**Vacuolar protein sorting-associated protein 26 (Vps26) in Drosophila melanogaster [Q9W552]**

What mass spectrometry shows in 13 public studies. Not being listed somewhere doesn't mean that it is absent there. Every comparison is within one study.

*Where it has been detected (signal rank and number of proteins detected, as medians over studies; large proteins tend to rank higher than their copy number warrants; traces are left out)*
  S2R+ cells; #920 of 4200 (1 study)
  S2 cells; #690 of 1400 (1 study)
  S2 cells (Drosophila melanogaster with Cricket paralysis virus); #730 of 1400 (1 study)
  prepupa; #2000 of 6900 (1 study)
  head; #1900 of 5300 (3 studies, 1400 to 2000)
  preblastoderm embryo extract; #1400 of 2500 (1 study)
  whole body; #2100 of 4900 (2 studies, 2000 to 2200)
  midgut; #1700 of 2400 (1 study)
  testis; #2700 of 5700 (1 study)

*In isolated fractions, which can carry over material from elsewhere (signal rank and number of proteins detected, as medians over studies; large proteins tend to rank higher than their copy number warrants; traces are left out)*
  L2-4 cells, cytoplasm; #540 of 3300 (1 study)
  L2-4 cells, membranes; #1000 of 3900 (1 study)
  L2-4 cells, soluble nuclear extract; #1000 of 3800 (1 study)

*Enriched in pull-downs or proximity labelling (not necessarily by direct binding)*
  streptavidin pull-downs of biotinylated proteins from flies with pan-neuronal expression of TurboID-Rab2; active TurboID-Rab2 Q65L vs inactive TurboID-Rab2 S20N: 2.8-fold (n=4)
  anti-GFP pull-downs from salivary glands of third instar Drosophila melanogaster larvae; MIM-Emerald pull-down vs yw control pull-down: 5.5-fold (n=4)